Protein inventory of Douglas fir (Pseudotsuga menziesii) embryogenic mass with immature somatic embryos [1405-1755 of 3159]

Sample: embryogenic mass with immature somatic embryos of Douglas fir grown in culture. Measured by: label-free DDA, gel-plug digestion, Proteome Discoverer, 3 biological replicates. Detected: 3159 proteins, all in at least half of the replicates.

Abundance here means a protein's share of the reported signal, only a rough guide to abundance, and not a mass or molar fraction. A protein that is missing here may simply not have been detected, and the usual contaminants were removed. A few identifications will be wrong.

1405. PSME_00003885-RA probable dolichyl-diphosphooligosaccharide--protein glycosyltransferase subunit 3B — 110 ppm
1406. PSME_00018319-RA peptidyl-prolyl cis-trans isomerase NIMA-interacting 4 — 110 ppm
1407. PSME_00031401-RA probable quinone oxidoreductase — 110 ppm
1408. PSME_00006858-RA protein argonaute 4B — 110 ppm
1409. PSME_00005413-RA NPL4-like protein 1 — 110 ppm
1410. PSME_00002003-RA soluble inorganic pyrophosphatase 6, chloroplastic-like — 110 ppm
1411. PSME_00013310-RA DNA damage-inducible protein 1 isoform X2 — 110 ppm
1412. PSME_00037317-RA Uncharacterized protein TCM_006229 — 110 ppm
1413. PSME_00016525-RA galactokinase — 110 ppm
1414. PSME_00016306-RA 40S ribosomal protein S19-3 — 110 ppm
1415. PSME_00000157-RA UDP-glucuronate 4-epimerase 3 — 110 ppm
1416. PSME_00029121-RA outer envelope protein 61 — 110 ppm
1417. PSME_00006683-RA caffeic acid 3-O-methyltransferase — 110 ppm
1418. PSME_00016743-RA alpha-1,4 glucan phosphorylase L-2 isozyme, chloroplastic/amyloplastic — 110 ppm
1419. PSME_00056854-RA glycylpeptide N-tetradecanoyltransferase 1 — 110 ppm
1420. PSME_00018109-RA DEAD-box ATP-dependent RNA helicase 3, chloroplastic — 110 ppm
1421. PSME_00050248-RA Sar1-family small GTPase — 110 ppm
1422. PSME_00026944-RA zinc finger CCCH domain-containing protein 24 — 110 ppm
1423. PSME_00013834-RA probable glutamate dehydrogenase 3 — 110 ppm
1424. PSME_00050089-RA trans-cinnamate 4-monooxygenase — 110 ppm
1425. PSME_00044858-RA CBS domain-containing protein DDB_G0289609-like — 110 ppm
1426. PSME_00031932-RA probable glucan endo-1,3-beta-glucosidase A6 — 110 ppm
1427. PSME_00010306-RA phosphoenolpyruvate carboxykinase — 110 ppm
1428. PSME_00036384-RA DNA-directed RNA polymerases II and V subunit 8A-like — 110 ppm
1429. PSME_00012694-RA bifunctional glutamate/proline--tRNA ligase-like isoform X2 — 110 ppm
1430. PSME_00001427-RA short-chain dehydrogenase/reductase family protein — 110 ppm
1431. PSME_00034246-RA phosphoglucan phosphatase LSF1, chloroplastic — 110 ppm
1432. PSME_00050927-RA pathogenesis-related protein bet V I family protein — 110 ppm
1433. PSME_00018255-RA oleoyl-acyl carrier protein thioesterase 2, chloroplastic — 110 ppm
1434. PSME_00028035-RA actin cytoskeleton-regulatory complex protein PAN1 — 110 ppm
1435. PSME_00030564-RA probable cytosolic oligopeptidase A — 110 ppm
1436. PSME_00042741-RA RAB GTPase B1C isoform 1 — 110 ppm
1437. PSME_00002992-RA eukaryotic translation initiation factor 2 subunit beta isoform X1 — 110 ppm
1438. PSME_00025796-RA SEC1 family transport protein SLY1 — 110 ppm
1439. PSME_00021145-RA phosphoribosylformylglycinamidine cyclo-ligase, chloroplastic/mitochondrial — 110 ppm
1440. PSME_00000833-RA villin-4 — 110 ppm
1441. PSME_00042852-RA thymidylate kinase isoform X2 — 110 ppm
1442. PSME_00044559-RA Quinone reductase family protein — 110 ppm
1443. PSME_00034990-RA zinc finger CCCH domain-containing protein 14-like — 110 ppm
1444. PSME_00014992-RA NAD(P)-binding Rossmann-fold superfamily protein isoform 2, partial — 110 ppm
1445. PSME_00009571-RA alpha-L-arabinofuranosidase 1 — 110 ppm
1446. PSME_00011579-RA 50S ribosomal protein L5, chloroplastic — 110 ppm
1447. PSME_00005180-RA protein STRICTOSIDINE SYNTHASE-LIKE 5-like — 110 ppm
1448. PSME_00042573-RA ras-related protein RABC1 — 110 ppm
1449. PSME_00040484-RA nucleolar protein 56-like — 110 ppm
1450. PSME_00028297-RA vacuolar protein sorting-associated protein 26B — 110 ppm
1451. PSME_00052990-RA mitochondrial import receptor subunit TOM20-like — 110 ppm
1452. PSME_00017169-RA NADH dehydrogenase — 110 ppm
1453. PSME_00000641-RA Uncharacterized protein L484_007981 — 110 ppm
1454. PSME_00003658-RA NADH-ubiquinone oxidoreductase 20.9 kDa subunit — 110 ppm
1455. PSME_00023538-RA — 110 ppm
1456. PSME_00011144-RA putative fructokinase-5 isoform X2 — 110 ppm
1457. PSME_00014907-RA casein kinase I isoform delta-like — 110 ppm
1458. PSME_00029871-RA 28 kDa ribonucleoprotein, chloroplastic-like — 110 ppm
1459. PSME_00023822-RA serine/threonine-protein kinase SAPK1 isoform X2 — 110 ppm
1460. PSME_00025431-RA probable LRR receptor-like serine/threonine-protein kinase At1g56130 — 110 ppm
1461. PSME_00055611-RA delta(24)-sterol reductase — 110 ppm
1462. PSME_00025958-RA sucrose-phosphatase 2-like — 110 ppm
1463. PSME_00000033-RA probable protein arginine N-methyltransferase 1 — 110 ppm
1464. PSME_00004225-RA probable pre-mRNA-splicing factor ATP-dependent RNA helicase — 110 ppm
1465. PSME_00046521-RA ribonuclease 1-like — 110 ppm
1466. PSME_00015720-RA peroxisomal membrane protein 11C-like — 110 ppm
1467. PSME_00025818-RA CTP synthase-like isoform X1 — 110 ppm
1468. PSME_00017173-RA probable aldo-keto reductase 1 — 110 ppm
1469. PSME_00001769-RA probable phenylalanine--tRNA ligase alpha subunit isoform X1 — 110 ppm
1470. PSME_00029563-RA ATP synthase CF1 alpha chain (chloroplast) — 110 ppm
1471. PSME_00014795-RA ubiquitin-conjugating enzyme E2 variant 1D — 110 ppm
1472. PSME_00020934-RA hydroxyacylglutathione hydrolase cytoplasmic — 110 ppm
1473. PSME_00025182-RA Mitochondrial glycoprotein family protein, putative isoform 1 — 100 ppm
1474. PSME_00010312-RA pyruvate dehydrogenase, putative — 100 ppm
1475. PSME_00036543-RA leucine-rich repeat receptor-like protein kinase TDR isoform X1 — 100 ppm
1476. PSME_00048529-RA tubulin alpha chain — 100 ppm
1477. PSME_00004895-RA phosphomethylpyrimidine synthase, chloroplastic isoform X1 — 100 ppm
1478. PSME_00022438-RA glycerophosphodiester phosphodiesterase GDPD6-like — 100 ppm
1479. PSME_00019732-RA UF642 l-GalL-responsive protein 1 — 100 ppm
1480. PSME_00013276-RA Glutathione synthetase 2 isoform 1 — 100 ppm
1481. PSME_00014571-RA serine/threonine-protein phosphatase 5 — 100 ppm
1482. PSME_00029357-RA RNA-binding protein 24-B — 100 ppm
1483. PSME_00014544-RA cell division cycle protein 48 homolog — 100 ppm
1484. PSME_00009173-RA protein TIC110, chloroplastic-like — 100 ppm
1485. PSME_00017977-RA translation machinery-associated protein 22 — 100 ppm
1486. PSME_00033648-RA small nuclear ribonucleoprotein E isoform X1 — 100 ppm
1487. PSME_00008299-RA aldehyde dehydrogenase family 2 member C4 — 100 ppm
1488. PSME_00000513-RA protein DJ-1 homolog D-like isoform X2 — 100 ppm
1489. PSME_00034692-RA DEAD-box ATP-dependent RNA helicase 37-like — 100 ppm
1490. PSME_00011569-RA ubiquitin thioesterase otubain-like — 100 ppm
1491. PSME_00051561-RA trehalose phosphate synthase — 100 ppm
1492. PSME_00054889-RA alcohol dehydrogenase — 100 ppm
1493. PSME_00002639-RA lactoylglutathione lyase — 100 ppm
1494. PSME_00000124-RA CCR4-NOT transcription complex subunit 10-B-like — 100 ppm
1495. PSME_00017170-RA probable aldo-keto reductase 1-like — 100 ppm
1496. PSME_00003364-RA enhancer of mRNA-decapping protein 4 — 100 ppm
1497. PSME_00037997-RA Multiprotein bridging factor 1B — 100 ppm
1498. PSME_00004358-RA serine hydroxymethyltransferase 4 isoform X1 — 100 ppm
1499. PSME_00002665-RA poly — 100 ppm
1500. PSME_00038222-RA serine/threonine-protein phosphatase 5, partial — 100 ppm
1501. PSME_00007812-RA eukaryotic translation initiation factor 3 subunit C — 100 ppm
1502. PSME_00017932-RA glutathione S-transferase U17 — 100 ppm
1503. PSME_00050511-RA eukaryotic translation initiation factor 3 subunit C — 100 ppm
1504. PSME_00042146-RA nascent polypeptide-associated complex subunit alpha-like protein 1 — 100 ppm
1505. PSME_00011218-RA dnaJ homolog 1, mitochondrial-like — 100 ppm
1506. PSME_00019362-RA ubiquitin carboxyl-terminal hydrolase isozyme L3 isoform X1 — 100 ppm
1507. PSME_00012872-RA Copper ion binding isoform 1 — 100 ppm
1508. PSME_00034797-RA glycine cleavage system H protein, mitochondrial-like — 100 ppm
1509. PSME_00022498-RA methionine S-methyltransferase — 100 ppm
1510. PSME_00039818-RA stress-related protein-like — 100 ppm
1511. PSME_00004931-RA SGS domain-containing protein isoform 1 — 100 ppm
1512. PSME_00001524-RA serine/threonine-protein phosphatase 6 regulatory subunit 3 isoform X3 — 100 ppm
1513. PSME_00000506-RA elongation factor G-2, mitochondrial — 100 ppm
1514. PSME_00043730-RA grpE protein homolog, mitochondrial — 100 ppm
1515. PSME_00047097-RA Acyl-activating enzyme 7 — 100 ppm
1516. PSME_00045501-RA probable ribokinase isoform X1 — 100 ppm
1517. PSME_00008417-RA histidine--tRNA ligase — 100 ppm
1518. PSME_00052104-RA protein mago nashi homolog — 100 ppm
1519. PSME_00048339-RA small heat shock protein — 99 ppm
1520. PSME_00000508-RA elongation factor G-2, mitochondrial — 99 ppm
1521. PSME_00020842-RA probable phosphoribosylformylglycinamidine synthase, chloroplastic/mitochondrial — 99 ppm
1522. PSME_00030167-RA momilactone A synthase-like — 99 ppm
1523. PSME_00002437-RA protein decapping 5 isoform X1 — 99 ppm
1524. PSME_00017172-RA probable aldo-keto reductase 1 isoform X3 — 98 ppm
1525. PSME_00005581-RA probable galactinol--sucrose galactosyltransferase 2 — 98 ppm
1526. PSME_00056883-RA protein EXORDIUM-like 2 — 98 ppm
1527. PSME_00041395-RA — 98 ppm
1528. PSME_00003125-RA UDP-glucose:glycoprotein glucosyltransferase — 98 ppm
1529. PSME_00042409-RA 60S ribosomal protein L7-2 — 98 ppm
1530. PSME_00031252-RA hypersensitive-induced response protein 1 — 98 ppm
1531. PSME_00029245-RA zeaxanthin epoxidase, chloroplastic-like isoform X1 — 98 ppm
1532. PSME_00006942-RA caffeoyl-CoA O-methyltransferase — 98 ppm
1533. PSME_00017326-RA ATP-sulfurylase 3, chloroplastic — 98 ppm
1534. PSME_00035376-RA microtubule-associated protein RP/EB family member 1B-like — 97 ppm
1535. PSME_00014451-RA protein argonaute 2-like — 97 ppm
1536. PSME_00005401-RA glutamine--tRNA ligase — 97 ppm
1537. PSME_00023313-RA copper chaperone for superoxide dismutase, chloroplastic isoform X1 — 97 ppm
1538. PSME_00039516-RA primary amine oxidase — 97 ppm
1539. PSME_00006462-RA nucleolar and coiled-body phosphoprotein 1-like — 96 ppm
1540. PSME_00000549-RA proline iminopeptidase — 96 ppm
1541. PSME_00014323-RA alpha-dioxygenase 1-like — 96 ppm
1542. PSME_00006921-RA N-alpha-acetyltransferase 16, NatA auxiliary subunit-like — 96 ppm
1543. PSME_00038701-RA farnesyl pyrophosphate synthase 1-like — 96 ppm
1544. PSME_00014106-RA chaperone protein ClpB3, chloroplastic isoform X2 — 96 ppm
1545. PSME_00034743-RA AP-4 complex subunit mu, partial — 96 ppm
1546. PSME_00000005-RA Alpha-crystallin domain 32.1, putative isoform 1 — 96 ppm
1547. PSME_00031819-RA glutathione S-transferase omega-like 2 — 96 ppm
1548. PSME_00006796-RA U2 small nuclear ribonucleoprotein B'' — 95 ppm
1549. PSME_00027914-RA arogenate dehydratase/prephenate dehydratase 1, chloroplastic-like isoform X5 — 95 ppm
1550. PSME_00014314-RA probable protein phosphatase 2C 52 — 95 ppm
1551. PSME_00001110-RA DAG protein, chloroplastic-like — 95 ppm
1552. PSME_00020438-RA aquaporin PIP1-3-like — 95 ppm
1553. PSME_00047615-RA phosphopantothenate--cysteine ligase 2 — 95 ppm
1554. PSME_00035998-RA ras-related protein Rab11C — 95 ppm
1555. PSME_00032969-RA GEM-like 1 — 95 ppm
1556. PSME_00025034-RA phosphoribosylamine--glycine ligase — 95 ppm
1557. PSME_00030951-RA not_annotated — 95 ppm
1558. PSME_00001916-RA thiol protease aleurain-like — 95 ppm
1559. PSME_00019531-RA LOW QUALITY PROTEIN: probable alkaline/neutral invertase D — 95 ppm
1560. PSME_00034630-RA signal recognition particle subunit SRP72 — 95 ppm
1561. PSME_00001596-RA PERQ amino acid-rich with GYF domain-containing protein 2, putative isoform 1 — 95 ppm
1562. PSME_00033844-RA uridine kinase-like protein 1, chloroplastic — 95 ppm
1563. PSME_00035382-RA ATP-dependent zinc metalloprotease FTSH 5, mitochondrial — 95 ppm
1564. PSME_00031342-RA probable aldo-keto reductase 1-like — 95 ppm
1565. PSME_00048684-RA Phosphatase yidA, putative — 94 ppm
1566. PSME_00020289-RA uridine kinase-like protein 1, chloroplastic isoform X2 — 94 ppm
1567. PSME_00017072-RA proteasome subunit alpha type, putative — 94 ppm
1568. PSME_00000658-RA probable xyloglucan endotransglucosylase/hydrolase protein 8 — 94 ppm
1569. PSME_00053522-RA 60S ribosomal protein L35-like — 94 ppm
1570. PSME_00012066-RA dynamin-related protein 4C-like — 93 ppm
1571. PSME_00001833-RA Rab2/RabB-family small GTPase — 93 ppm
1572. PSME_00008482-RA 3-oxoacyl-synthase III — 93 ppm
1573. PSME_00018509-RA U3 small nucleolar RNA-associated protein 15 homolog — 93 ppm
1574. PSME_00025089-RA L-ascorbate peroxidase 3, peroxisomal — 93 ppm
1575. PSME_00034983-RA probable protein kinase At2g41970 — 93 ppm
1576. PSME_00002982-RA Uncharacterized protein L484_022390 — 93 ppm
1577. PSME_00042848-RA putative 3,4-dihydroxy-2-butanone kinase — 93 ppm
1578. PSME_00050400-RA dnaJ homolog subfamily B member 4 — 93 ppm
1579. PSME_00048649-RA heterogeneous nuclear ribonucleoprotein 1 — 93 ppm
1580. PSME_00011959-RA ER membrane protein complex subunit 4 — 92 ppm
1581. PSME_00016489-RA — 92 ppm
1582. PSME_00005898-RA probable prolyl 4-hydroxylase 6 — 92 ppm
1583. PSME_00029229-RA Calcium-binding EF-hand family protein — 92 ppm
1584. PSME_00048729-RA probable xyloglucan endotransglucosylase/hydrolase protein 7 — 92 ppm
1585. PSME_00045933-RA urease accessory protein G isoform X1 — 92 ppm
1586. PSME_00012769-RA 2-alkenal reductase (NADP(+)-dependent)-like — 92 ppm
1587. PSME_00048762-RA beta-amylase 1, chloroplastic — 92 ppm
1588. PSME_00001044-RA topless-related protein 1 isoform X1 — 92 ppm
1589. PSME_00018543-RA 2-isopropylmalate synthase 2, chloroplastic-like — 91 ppm
1590. PSME_00000155-RA probable leucine-rich repeat receptor-like protein kinase At1g35710 — 91 ppm
1591. PSME_00006238-RA glucose-1-phosphate adenylyltransferase large subunit 1 — 91 ppm
1592. PSME_00006153-RA transmembrane 9 superfamily member 4-like — 91 ppm
1593. PSME_00027399-RA ketol-acid reductoisomerase, chloroplast precursor, putative — 91 ppm
1594. PSME_00007605-RA — 91 ppm
1595. PSME_00052443-RA allene oxide synthase — 91 ppm
1596. PSME_00041868-RA LIM domain-containing protein WLIM2b isoform X1 — 91 ppm
1597. PSME_00005358-RA 40S ribosomal protein S24-1-like — 91 ppm
1598. PSME_00018336-RA alpha-galactosidase — 91 ppm
1599. PSME_00052448-RA ADR12-2 family protein — 91 ppm
1600. PSME_00030812-RA 26S proteasome non-ATPase regulatory subunit 8 homolog A — 91 ppm
1601. PSME_00046562-RA 5-oxoprolinase — 91 ppm
1602. PSME_00012232-RA SH3 domain-containing protein isoform 3 — 91 ppm
1603. PSME_00028437-RA phytochrome-associated serine/threonine-protein phosphatase — 91 ppm
1604. PSME_00019307-RA serine hydroxymethyltransferase 4 — 90 ppm
1605. PSME_00048393-RA tRNA pseudouridine synthase A, mitochondrial-like — 90 ppm
1606. PSME_00022398-RA cysteine desulfurase 2, chloroplastic — 90 ppm
1607. PSME_00015976-RA FACT complex subunit SSRP1 — 90 ppm
1608. PSME_00036653-RA ureidoglycolate hydrolase — 90 ppm
1609. PSME_00046404-RA probable apyrase 2 isoform X2 — 90 ppm
1610. PSME_00028317-RA NADH-cytochrome b5 reductase-like protein — 90 ppm
1611. PSME_00033403-RA grpE protein homolog, mitochondrial isoform X1 — 90 ppm
1612. PSME_00003126-RA UDP-glucose:glycoprotein glucosyltransferase-like — 90 ppm
1613. PSME_00006186-RA citrate synthase, mitochondrial — 89 ppm
1614. PSME_00005305-RA succinate dehydrogenase subunit 6, mitochondrial — 89 ppm
1615. PSME_00034626-RA probable methyltransferase PMT17 isoform X1 — 89 ppm
1616. PSME_00034752-RA protein phosphatase methylesterase 1 isoform X2 — 89 ppm
1617. PSME_00012043-RA aldose 1-epimerase family protein — 89 ppm
1618. PSME_00003421-RA cytochrome c — 89 ppm
1619. PSME_00029621-RA Actin 7 isoform 1 — 89 ppm
1620. PSME_00039587-RA ALG-2 interacting protein X — 89 ppm
1621. PSME_00000600-RA COP9 signalosome complex subunit 6a — 89 ppm
1622. PSME_00044856-RA acetyl-CoA carboxylase 1-like — 89 ppm
1623. PSME_00019301-RA DEAD-box ATP-dependent RNA helicase 8 — 89 ppm
1624. PSME_00005278-RA Ferritin 4 isoform 1 — 88 ppm
1625. PSME_00007098-RA uninformative — 88 ppm
1626. PSME_00001820-RA probable transaldolase — 88 ppm
1627. PSME_00027058-RA extensin-2-like — 88 ppm
1628. PSME_00044683-RA ran-binding protein 10-like isoform X2 — 88 ppm
1629. PSME_00007228-RA pumilio homolog 2-like — 88 ppm
1630. PSME_00033307-RA Serine carboxypeptidase-like 35 — 88 ppm
1631. PSME_00027789-RA syntaxin-132 — 88 ppm
1632. PSME_00020973-RA random slug protein 5-like — 88 ppm
1633. PSME_00006091-RA THUMP domain-containing protein 1 homolog — 88 ppm
1634. PSME_00004073-RA Trypsin family protein — 88 ppm
1635. PSME_00044610-RA putative 12-oxophytodienoate reductase 11 isoform X2 — 87 ppm
1636. PSME_00009207-RA endoplasmic reticulum-Golgi intermediate compartment protein 3 — 87 ppm
1637. PSME_00020924-RA probable cytosolic iron-sulfur protein assembly protein CIAO1 homolog isoform X2 — 87 ppm
1638. PSME_00037695-RA putative lysozyme-like protein — 87 ppm
1639. PSME_00033691-RA mitochondrial import receptor subunit TOM9-2-like — 87 ppm
1640. PSME_00048855-RA methyl-CpG-binding domain-containing protein 11-like — 87 ppm
1641. PSME_00034275-RA dnaJ protein P58IPK homolog — 87 ppm
1642. PSME_00000580-RA clustered mitochondria protein-like isoform X2 — 87 ppm
1643. PSME_00011005-RA importin beta-like SAD2 — 87 ppm
1644. PSME_00005399-RA glutamine--tRNA ligase — 87 ppm
1645. PSME_00027902-RA — 86 ppm
1646. PSME_00007509-RA phosphoglycerate mutase-like protein 1 — 86 ppm
1647. PSME_00015703-RA serine/arginine-rich splicing factor SR45a — 86 ppm
1648. PSME_00003697-RA replication protein A 32 kDa subunit A — 86 ppm
1649. PSME_00020679-RA glutamate--tRNA ligase, cytoplasmic — 86 ppm
1650. PSME_00043924-RA NAP1-related protein 2-like isoform X2 — 86 ppm
1651. PSME_00004325-RA transmembrane 9 superfamily member 1 — 86 ppm
1652. PSME_00033735-RA serine carboxypeptidase-like 27 — 86 ppm
1653. PSME_00001971-RA H(\+)-transporting atpase plant/fungi plasma membrane type, putative — 86 ppm
1654. PSME_00020335-RA syntaxin-22 — 86 ppm
1655. PSME_00026591-RA not_annotated — 86 ppm
1656. PSME_00018242-RA delta-1-pyrroline-5-carboxylate synthase — 86 ppm
1657. PSME_00006707-RA AP-2 complex subunit mu — 86 ppm
1658. PSME_00027809-RA 3-dehydroquinate synthase, chloroplastic — 85 ppm
1659. PSME_00036015-RA tyrosine--tRNA ligase, cytoplasmic isoform X2 — 85 ppm
1660. PSME_00049304-RA probable leucine-rich repeat receptor-like protein kinase At1g35710 — 85 ppm
1661. PSME_00031310-RA Putative pterin-4-alpha-carbinolamine dehydratase — 85 ppm
1662. PSME_00003908-RA 1,2-dihydroxy-3-keto-5-methylthiopentene dioxygenase 2 — 85 ppm
1663. PSME_00018127-RA 4-hydroxy-tetrahydrodipicolinate synthase, chloroplastic-like — 85 ppm
1664. PSME_00005178-RA beta-glucosidase 44-like — 85 ppm
1665. PSME_00042215-RA 40S ribosomal protein S6-like isoform X2 — 85 ppm
1666. PSME_00043776-RA heme-binding protein 2 — 85 ppm
1667. PSME_00002358-RA phosphoenolpyruvate carboxykinase — 85 ppm
1668. PSME_00018352-RA tubulin beta chain — 85 ppm
1669. PSME_00018397-RA putative metallophosphatase family protein — 85 ppm
1670. PSME_00038635-RA TOM1-like protein 2 — 85 ppm
1671. PSME_00046482-RA phosphoenolpyruvate carboxylase 4 isoform X2 — 85 ppm
1672. PSME_00012288-RA serine carboxypeptidase-like 42 — 85 ppm
1673. PSME_00043523-RA DCD domain protein, putative isoform 2 — 85 ppm
1674. PSME_00018579-RA 40S ribosomal protein S10-like — 84 ppm
1675. PSME_00008131-RA protein WEAK CHLOROPLAST MOVEMENT UNDER BLUE LIGHT 1 — 84 ppm
1676. PSME_00042002-RA altered inheritance of mitochondria protein 3 — 84 ppm
1677. PSME_00017058-RA Uncharacterized protein isoform 2 — 84 ppm
1678. PSME_00010876-RA probable prolyl 4-hydroxylase 4 — 84 ppm
1679. PSME_00045315-RA protein CYPRO4 — 84 ppm
1680. PSME_00001852-RA apoptosis-inducing factor homolog B-like — 84 ppm
1681. PSME_00027005-RA transmembrane emp24 domain-containing protein p24delta3 — 84 ppm
1682. PSME_00033063-RA tetrahydrocannabinolic acid synthase-like — 84 ppm
1683. PSME_00047495-RA Delta(3,5)-Delta(2,4)-dienoyl-CoA isomerase — 84 ppm
1684. PSME_00010125-RA phenylalanine ammonia-lyase-like — 84 ppm
1685. PSME_00018037-RA Phosphoglycerate mutase family protein — 84 ppm
1686. PSME_00034707-RA isovaleryl-CoA dehydrogenase, mitochondrial — 84 ppm
1687. PSME_00037400-RA adenylosuccinate lyase-like — 83 ppm
1688. PSME_00018462-RA NtPRp27-like protein precursor — 83 ppm
1689. PSME_00032826-RA nitrilase/nitrile hydratase NIT4A-like protein — 83 ppm
1690. PSME_00000032-RA probable GPI-anchored adhesin-like protein PGA55 isoform X2 — 83 ppm
1691. PSME_00008307-RA BAG family molecular chaperone regulator 4 isoform X1 — 83 ppm
1692. PSME_00010100-RA probable receptor-like protein kinase At1g30570 isoform X1 — 83 ppm
1693. PSME_00001415-RA argininosuccinate lyase, chloroplastic — 83 ppm
1694. PSME_00022836-RA neutral ceramidase-like isoform X3 — 83 ppm
1695. PSME_00044181-RA nitrilase-like protein 2 — 83 ppm
1696. PSME_00005472-RA long chain acyl-CoA synthetase 4 — 83 ppm
1697. PSME_00006922-RA N-alpha-acetyltransferase 15, NatA auxiliary subunit-like isoform X2 — 83 ppm
1698. PSME_00019641-RA guanine nucleotide-binding protein subunit beta-2 — 83 ppm
1699. PSME_00012141-RA LOW QUALITY PROTEIN: probable inactive purple acid phosphatase 1 — 83 ppm
1700. PSME_00049036-RA probable methyltransferase PMT3 — 83 ppm
1701. PSME_00045229-RA GDSL esterase/lipase At3g26430-like — 82 ppm
1702. PSME_00026856-RA prostaglandin E synthase 2 — 82 ppm
1703. PSME_00026005-RA ATP-dependent 6-phosphofructokinase 3-like — 82 ppm
1704. PSME_00000876-RA Hematological and neurological expressed 1-like protein — 82 ppm
1705. PSME_00049267-RA allene oxide synthase, chloroplastic-like — 82 ppm
1706. PSME_00027953-RA CLP protease proteolytic subunit 2 — 82 ppm
1707. PSME_00022629-RA beta-hexosaminidase 2 — 82 ppm
1708. PSME_00000046-RA sucrose synthase 2 — 82 ppm
1709. PSME_00048526-RA ubiquitin-fold modifier-conjugating enzyme 1 — 82 ppm
1710. PSME_00004521-RA protein DCL, chloroplastic-like — 82 ppm
1711. PSME_00041971-RA purple acid phosphatase 23 — 82 ppm
1712. PSME_00005757-RA 3-ketoacyl-CoA reductase 1 isoform 1 — 82 ppm
1713. PSME_00051129-RA ubiquitin carboxyl-terminal hydrolase isozyme L5-like — 82 ppm
1714. PSME_00027907-RA elongation factor P-like — 81 ppm
1715. PSME_00002410-RA 4-hydroxy-3-methylbut-2-enyl diphosphate reductase, chloroplastic-like — 81 ppm
1716. PSME_00019428-RA probable nucleolar protein 5-2 — 81 ppm
1717. PSME_00052708-RA not_annotated — 81 ppm
1718. PSME_00018691-RA ATP-dependent Clp protease proteolytic subunit 2, mitochondrial-like — 81 ppm
1719. PSME_00033524-RA L-type lectin-domain containing receptor kinase IV.4-like — 81 ppm
1720. PSME_00036545-RA rho GDP-dissociation inhibitor 1-like — 81 ppm
1721. PSME_00019628-RA 26S proteasome non-ATPase regulatory subunit 5 — 81 ppm
1722. PSME_00021289-RA phosphoenolpyruvate carboxylase 4 — 81 ppm
1723. PSME_00023010-RA nuclear pore membrane glycoprotein 210 — 81 ppm
1724. PSME_00018077-RA ER membrane protein complex subunit 8/9 homolog — 81 ppm
1725. PSME_00022761-RA quinone oxidoreductase-like protein 2 homolog — 81 ppm
1726. PSME_00049016-RA peroxidase 72-like — 80 ppm, found in 2 of 3
1727. PSME_00014883-RA YTH domain-containing family protein 2 — 80 ppm
1728. PSME_00000597-RA molybdopterin biosynthesis protein CNX1 — 80 ppm
1729. PSME_00028884-RA heat shock 70 kDa protein 8 — 80 ppm
1730. PSME_00030740-RA D-isomer specific 2-hydroxyacid dehydrogenase family protein isoform 2 — 80 ppm, found in 2 of 3
1731. PSME_00012859-RA DEAD-box ATP-dependent RNA helicase 35 — 80 ppm
1732. PSME_00011426-RA SUN domain-containing protein 3 isoform X1 — 80 ppm
1733. PSME_00010271-RA laccase-12 — 80 ppm
1734. PSME_00025477-RA L-galactono-1,4-lactone dehydrogenase, mitochondrial — 80 ppm
1735. PSME_00003586-RA probable phosphoribosylformylglycinamidine synthase, chloroplastic/mitochondrial — 80 ppm
1736. PSME_00031945-RA NAD(P)-binding rossmann-fold protein — 80 ppm
1737. PSME_00024968-RA Hematological and neurological expressed 1-like protein — 80 ppm
1738. PSME_00018062-RA ripening regulated protein DDTFR8 — 80 ppm
1739. PSME_00055856-RA thioredoxin reductase 1 — 80 ppm
1740. PSME_00035525-RA EH domain-containing protein 1-like isoform X2 — 79 ppm
1741. PSME_00018460-RA Plant basic secretory protein (BSP) family protein — 79 ppm
1742. PSME_00000191-RA probable receptor-like protein kinase At5g15080 — 79 ppm
1743. PSME_00024161-RA adenosine kinase 2 — 79 ppm
1744. PSME_00016277-RA ubiquinol oxidase 1a, mitochondrial-like — 79 ppm
1745. PSME_00037059-RA coproporphyrinogen-III oxidase 1, chloroplastic — 78 ppm
1746. PSME_00055141-RA heat shock 22 kDa protein, mitochondrial isoform X1 — 78 ppm
1747. PSME_00010391-RA Long-chain acyl-CoA synthetase 6 — 78 ppm
1748. PSME_00015001-RA villin-3 — 78 ppm
1749. PSME_00026346-RA — 78 ppm
1750. PSME_00046196-RA ADP,ATP carrier protein 2, chloroplastic — 78 ppm
1751. PSME_00047600-RA glucan endo-1,3-beta-glucosidase 3 isoform X2 — 78 ppm
1752. PSME_00042913-RA DPP6 N-terminal domain-like protein — 78 ppm
1753. PSME_00011211-RA eukaryotic translation initiation factor 3 subunit E-like — 78 ppm
1754. PSME_00035160-RA 4-coumarate--CoA ligase-like 7 — 77 ppm
1755. PSME_00051235-RA 2-methyl-6-phytyl-1,4-hydroquinone methyltransferase, chloroplastic-like — 77 ppm